## Protein changes in Tasmanian devil DFT1 C5065 cells after acquiring sapitinib resistance

DFT1 tumour cells depend on ERBB family receptor tyrosine kinases. Sapitinib is an inhibitor of EGFR, ERBB2 and ERBB3. Two sublines of the C5065 line were independently selected for resistance by six months of rising sapitinib doses up to 10 µM, then grown without drug for at least two passages. These sublines are compared with the parental cells.

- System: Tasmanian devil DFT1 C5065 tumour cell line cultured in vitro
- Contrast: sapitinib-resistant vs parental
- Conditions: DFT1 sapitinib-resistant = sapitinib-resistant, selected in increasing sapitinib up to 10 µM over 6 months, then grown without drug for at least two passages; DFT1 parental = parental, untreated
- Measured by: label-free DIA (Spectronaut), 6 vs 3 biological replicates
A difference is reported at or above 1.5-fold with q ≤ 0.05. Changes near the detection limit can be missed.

Of 7489 proteins compared, 88 were higher and 66 lower in “DFT1 sapitinib-resistant” than in “DFT1 parental”.

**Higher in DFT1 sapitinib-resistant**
gene name	accession	name	factor	consistent replicates
BCAT1	G3VHR5	Branched-chain-amino-acid aminotransferase	6.5×	6/6
GFAP	G3W3D6	Glial fibrillary acidic protein	5.3×	6/6
AK5	G3VIS3	Adenylate kinase 5	4.8×	6/6
BDNF	A0A7N4NXK6	Brain-derived neurotrophic factor	4×	6/6
LOXL3	A0A7N4PPY6	Lysyl oxidase homolog	3.8×	3/3
TPCN1	G3WRZ5	Two pore segment channel 1	3.5×	6/6
ENPP2	A0A7N4NQ69	SMB domain-containing protein	2.7×	6/6
TMBIM1	A0A7N4V6E5	Transmembrane BAX inhibitor motif containing 1	2.7×	6/6
LOC100927108	G3VUQ7	NADP-dependent oxidoreductase domain-containing protein	2.6×	6/6
A0A7N4PB08	A0A7N4PB08	Ig-like domain-containing protein	2.6×	6/6
LOC105749295	A0A7N4PFR7	Serpin domain-containing protein	2.4×	6/6
LGALS3	G3VNU5	Galectin	2.3×	6/6
STARD3NL	G3VLT9	STARD3 N-terminal like	2.3×	6/6
MYL1	A0A7N4PBU1	Myosin light chain 1	2.3×	6/6
A0A7N4PNM4	A0A7N4PNM4	Cytochrome c oxidase assembly factor COX14	2.2×	6/6
TIMP2	A0A7N4P260	TIMP metallopeptidase inhibitor 2	2.2×	5/5
LHPP	A0A7N4NZB8	Phospholysine phosphohistidine inorganic pyrophosphate phosphatase	2.2×	6/6
LOC100934823	G3WB23	Wiskott-Aldrich syndrome protein family member	2.2×	6/6
CERCAM	A0A7N4V7H8	Cerebral endothelial cell adhesion molecule	2.1×	6/6
EPS8	A0A7N4V6D8	Epidermal growth factor receptor pathway substrate 8	2.1×	6/6
FBXL17	A0A7N4UZN6	F-box and leucine rich repeat protein 17	2.1×	6/6
TCIRG1	A0A7N4PH65	V-type proton ATPase subunit a	2.1×	6/6
GFRA1	A0A7N4NUZ2	GDNF family receptor alpha-1	2.1×	6/6
LOC100927648	G3VGA7	MCP methyltransferase CheR-type SAM-binding domain-containing protein	2.1×	6/6
SLC25A35	G3WFX7	Solute carrier family 25 member 35	2.1×	6/6
PDLIM5	G3WKW2	PDZ and LIM domain 5	2.1×	6/6
C3H3orf33	A0A7N4PUU8	Uncharacterized protein	2×	6/6
NRP1	A0A7N4PQD8	Neuropilin	2×	6/6
PPP1R11	A0A7N4PZ39	E3 ubiquitin-protein ligase PPP1R11	2×	6/6
TMED3	A0A7N4P583	Transmembrane p24 trafficking protein 3	1.9×	6/6
TDRKH	A0A7N4NNT9	Tudor and KH domain containing	1.9×	6/6
SERPINE2	G3W4X5	Serpin family E member 2	1.9×	6/6
SRXN1	A0A7N4V2G0	sulfiredoxin	1.9×	6/6
SEC14L1	G3W8A3	SEC14 like lipid binding 1	1.9×	6/6
RND2	G3WED4	Rho family GTPase 2	1.9×	6/6
FAR1	A0A7N4V7I8	Fatty acyl-CoA reductase	1.9×	6/6
TPST2	A0A7N4P3Q3	Protein-tyrosine sulfotransferase	1.9×	6/6
C3	A0A7N4V6H3	Complement C3	1.9×	6/6
DCLK2	G3WXW9	Doublecortin like kinase 2	1.8×	6/6
LOC100913627	G3WPB5	Annexin	1.8×	6/6
ITIH3	A0A7N4UYK3	Inter-alpha-trypsin inhibitor heavy chain 3	1.8×	6/6
A0A7N4PW58	A0A7N4PW58	Enoyl-CoA hydratase 1	1.8×	6/6
THEM6	A0A7N4PN56	Thioesterase superfamily member 6	1.7×	6/6
LDLR	G3W664	Low density lipoprotein receptor	1.7×	6/6
SYNC	G3WBZ9	Syncoilin, intermediate filament protein	1.7×	6/6
ABCD1	G3W606	ABC transporter domain-containing protein	1.7×	6/6
TBC1D8B	A0A7N4PYL6	Rab-GAP TBC domain-containing protein	1.7×	6/6
PLCB4	A0A7N4NPZ1	1-phosphatidylinositol 4,5-bisphosphate phosphodiesterase	1.7×	6/6
ACSL4	A0A7N4PFI1	AMP-dependent synthetase/ligase domain-containing protein	1.7×	6/6
AAK1	A0A7N4PE76	AP2 associated kinase 1	1.7×	6/6
G3WSQ4	G3WSQ4	Uncharacterized protein	1.7×	6/6
RBM24	A0A7N4NGB7	RNA binding motif protein 24	1.7×	6/6
METTL15	G3WTP4	Methyltransferase like 15	1.7×	6/6
MERTK	G3WS73	receptor protein-tyrosine kinase	1.6×	6/6
LOC100930478	G3W8B8	hexokinase	1.6×	6/6
AKAP6	G3WKU4	A-kinase anchoring protein 6	1.6×	6/6
MAPK1	A0A7N4P2U5	mitogen-activated protein kinase	1.6×	6/6
ASMTL	A0A7N4NPY5	Acetylserotonin O-methyltransferase like	1.6×	6/6
VAT1	A0A7N4V677	Vesicle amine transport 1	1.6×	6/6
LOC100913817	A0A7N4P2M1	Dehydrogenase/reductase SDR family member 4	1.6×	6/6
ADAM9	G3X2J6	ADAM metallopeptidase domain 9	1.6×	6/6
PTPN5	G3WPU2	protein-tyrosine-phosphatase	1.6×	6/6
KCTD13	A0A7N4PPF5	Potassium channel tetramerization domain containing 13	1.6×	6/6
NAPRT	A0A7N4UZV0	Nicotinate phosphoribosyltransferase	1.6×	6/6
ATP1B1	A0A7N4PN28	Sodium/potassium-transporting ATPase subunit beta	1.6×	6/6
PPA1	G3W4B5	inorganic diphosphatase	1.6×	6/6
G3VII5	G3VII5	Grh/CP2 DB domain-containing protein	1.6×	6/6
CHMP4A	A0A7N4NS45	Charged multivesicular body protein 4A	1.6×	6/6
SLC12A4	A0A7N4NTN1	Solute carrier family 12 member 4	1.6×	6/6
TAOK3	A0A7N4NSY2	TAO kinase 3	1.6×	6/6
LPIN2	G3VZS7	phosphatidate phosphatase	1.5×	6/6
DMXL2	G3WTQ9	Dmx like 2	1.5×	6/6
ITGA3	A0A7N4P6B9	Integrin subunit alpha 3	1.5×	6/6
NCEH1	A0A7N4V5B8	Neutral cholesterol ester hydrolase 1	1.5×	6/6
A0A7N4PGY2	A0A7N4PGY2	IF rod domain-containing protein	1.5×	6/6
LOC100923253	A0A7N4PW54	GB1/RHD3-type G domain-containing protein	1.5×	6/6
A0A7N4PQ37	A0A7N4PQ37	Glycogen [starch] synthase	1.5×	6/6
ATP6V1G2	A0A7N4V4H1	V-type proton ATPase subunit G	1.5×	6/6
ATP6V1B2	G3WA14	Vacuolar proton pump subunit B	1.5×	6/6
PROCR	A0A7N4NNR7	Protein C receptor	1.5×	6/6
PPP2R5B	A0A7N4NFY2	Serine/threonine-protein phosphatase 2A 56 kDa regulatory subunit	1.5×	6/6
HPS5	G3WTX6	Hermansky-Pudlak syndrome 5 protein homolog	1.5×	6/6
GINS4	A0A7N4NYA4	DNA replication complex GINS protein SLD5	1.5×	6/6
CYP51A1	A0A7N4PE51	Cytochrome P450 family 51 subfamily A member 1	1.5×	6/6
BRCC3	A0A7N4PZY6	Lys-63-specific deubiquitinase	1.5×	6/6
KIF13B	G3WRY6	Kinesin family member 13B	1.5×	6/6
PPP1R14B	A0A7N4PVV6	Protein phosphatase 1 regulatory subunit 14	1.5×	6/6
SH3BGRL3	A0A7N4PE11	SH3 domain binding glutamate rich protein like 3	1.5×	6/6

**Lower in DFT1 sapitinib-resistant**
symbol	accession	protein name	factor	consistent replicates
PMP2	G3WHK1	Peripheral myelin protein 2	13×	6/6
A0A7N4PXH6	A0A7N4PXH6	Tonsoku-like protein	9.1×	3/3
ALDH1A3	G3W6D5	Aldehyde dehydrogenase	3.8×	6/6
DPP6	A0A7N4P1V7	A-type potassium channel modulatory protein DPP6	3.8×	5/5
ASS1	A0A7N4PM08	Argininosuccinate synthase	3.2×	6/6
ABCG2	G3VHT9	ATP binding cassette subfamily G member 2 (Junior blood group)	3×	3/3
BCAS1	G3WGI3	Brain enriched myelin associated protein 1	2.8×	6/6
RGCC	A0A7N4NSS6	Regulator of cell cycle	2.7×	4/4
LOC100921232	A0A7N4NKL5	Dpy-19 like 2	2.7×	6/6
NUAK1	A0A7N4V1L9	NUAK family kinase 1	2.6×	6/6
LOC100913406	G3WN51	Beta-galactosidase	2.4×	6/6
SDR16C5	G3W6I7	Short chain dehydrogenase/reductase family 16C member 5	2.3×	6/6
LAMB2	A0A7N4Q0S7	Laminin subunit beta 2	2.2×	6/6
HEXB	G3WZ04	Beta-hexosaminidase	2.2×	6/6
CAV2	A0A7N4P6T5	Caveolin-2	2.2×	6/6
CPOX	A0A7N4NK61	coproporphyrinogen oxidase	2.1×	6/6
ARHGEF16	A0A7N4UXL3	Rho guanine nucleotide exchange factor 16	2.1×	6/6
PRSS23	A0A7N4UXK1	Serine protease 23	2.1×	6/6
MYO1C	A0A7N4NV59	Myosin IC	2×	6/6
PRX	A0A7N4P9B9	Periaxin	2×	6/6
DEPTOR	G3X0E7	DEP domain containing MTOR interacting protein	2×	6/6
HNMT	A0A7N4NZF7	Histamine N-methyltransferase	1.9×	6/6
NDRG1	A0A7N4PMM3	N-myc downstream regulated 1	1.9×	6/6
DARS2	A0A7N4PNB3	Aspartyl-tRNA synthetase 2, mitochondrial	1.9×	6/6
TPM2	A0A7N4V1K5	Tropomyosin 2	1.9×	6/6
SLC6A6	G3X055	Transporter	1.9×	6/6
DDX55	G3WT82	ATP-dependent RNA helicase	1.9×	6/6
UTRN	G3VH08	Utrophin	1.8×	6/6
CENPC	G3W620	Mif2/CENP-C cupin domain-containing protein	1.8×	6/6
GARRE1	A0A7N4NPN4	Granule associated Rac and RHOG effector 1	1.8×	6/6
RRP15	G3WYZ1	RRP15-like protein	1.8×	6/6
ITPRIP	A0A7N4NUY5	Inositol 1,4,5-trisphosphate receptor interacting protein	1.8×	6/6
FLNB	A0A7N4V742	Filamin B	1.7×	6/6
SLC25A22	A0A7N4NKR6	Solute carrier family 25 member 22	1.7×	6/6
COL4A1	G3WDT4	Collagen type IV alpha 1 chain	1.7×	6/6
GATM	G3VNE7	Glycine amidinotransferase	1.7×	6/6
GCAT	G3W6C6	Glycine C-acetyltransferase	1.7×	6/6
AK1	G3X212	Adenylate kinase 1	1.7×	6/6
PTRH2	G3WVV1	aminoacyl-tRNA hydrolase	1.7×	6/6
P2RY11	G3W5T9	Uncharacterized protein	1.7×	6/6
PAK1IP1	G3WDN1	PAK1 interacting protein 1	1.6×	6/6
CHD1L	A0A7N4V7D7	Chromodomain helicase DNA binding protein 1 like	1.6×	6/6
FADS3	G3VZ42	Fatty acid desaturase 3	1.6×	6/6
PHF24	G3WWP9	PHD finger protein 24	1.6×	6/6
FUT11	G3VYL8	Alpha-(1,3)-fucosyltransferase	1.6×	6/6
IGSF8	G3W7B4	Immunoglobulin superfamily member 8	1.6×	6/6
EMD	G3VJV5	LEM domain-containing protein	1.6×	6/6
LOC111719354	G3VQV7	Histone H4	1.6×	6/6
DDX56	G3WVW0	ATP-dependent RNA helicase	1.6×	6/6
POU3F1	A0A7N4NI94	POU domain protein	1.6×	6/6
COL18A1	A0A7N4P0W2	Collagen type XVIII alpha 1 chain	1.6×	6/6
GGH	A0A7N4NFY3	folate gamma-glutamyl hydrolase	1.6×	6/6
C7orf50	A0A7N4PRZ7	Chromosome 7 open reading frame 50	1.6×	6/6
RBMX2	G3WV69	RRM domain-containing protein	1.6×	6/6
ADK	A0A7N4PSQ6	Adenosine kinase	1.6×	6/6
RABGAP1L	G3W6T8	RAB GTPase activating protein 1 like	1.5×	6/6
NMRAL1	G3W668	NmrA-like domain-containing protein	1.5×	6/6
COL5A1	A0A7N4NZU1	Collagen type V alpha 1 chain	1.5×	6/6
NGDN	A0A7N4P8E8	Neuroguidin	1.5×	6/6
MPDU1	A0A7N4PXN6	Mannose-P-dolichol utilization defect 1 protein	1.5×	6/6
ENPP1	A0A7N4UXG1	SMB domain-containing protein	1.5×	6/6
LETMD1	G3VIF6	LETM1 domain containing 1	1.5×	6/6
MTTP	G3W6R1	Microsomal triglyceride transfer protein large subunit	1.5×	6/6
BRD8	A0A7N4PJ09	Bromodomain containing 8	1.5×	6/6
NSA2	G3WZG1	Ribosome biogenesis protein NSA2 homolog	1.5×	6/6
HIRIP3	G3W964	Histone chaperone domain-containing protein	1.5×	6/6

Several Schwann and myelin-associated proteins decrease in the resistant cells, notably peripheral myelin protein 2 and periaxin. Glial fibrillary acidic protein and BDNF increase. All samples derive from the single C5065 line, so the replicates are repeat cultures (three from each resistant subline, pooled), not independent tumours. Because the resistant sublines went through six months of selection in culture, some differences may reflect drift during long-term culture rather than resistance itself.